# PRUNE1 – prune exopolyphosphatase, Equus caballus

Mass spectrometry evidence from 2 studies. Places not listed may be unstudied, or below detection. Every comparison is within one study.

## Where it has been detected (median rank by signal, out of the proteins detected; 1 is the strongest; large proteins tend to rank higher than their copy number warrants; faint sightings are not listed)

* right ventricle	#1300 of 4600 (1 study)
* left ventricle	#1300 of 4500 (1 study)
* left atrium	#1400 of 4500 (1 study)
* right atrium	#1400 of 4800 (1 study)
* superficial digital flexor tendon	#2600 of 4600 (1 study)
* deep digital flexor tendon	#2700 of 3900 (1 study)